Title: CLIP2 (CAP-Gly domain containing linker protein 2) in Equus caballus [A0A9L0SJ32]

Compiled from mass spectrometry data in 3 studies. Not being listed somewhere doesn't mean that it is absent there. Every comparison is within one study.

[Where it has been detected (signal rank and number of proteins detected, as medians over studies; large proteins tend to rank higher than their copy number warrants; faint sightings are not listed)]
- left atrium  no. 410 of 2500 (1 study)
- myofibroblasts  no. 490 of 3200 (1 study)
- superficial digital flexor tendon  no. 2000 of 4600 (1 study)
- common digital extensor tendon  no. 2200 of 3800 (1 study)
- deep digital flexor tendon  no. 2200 of 3900 (1 study)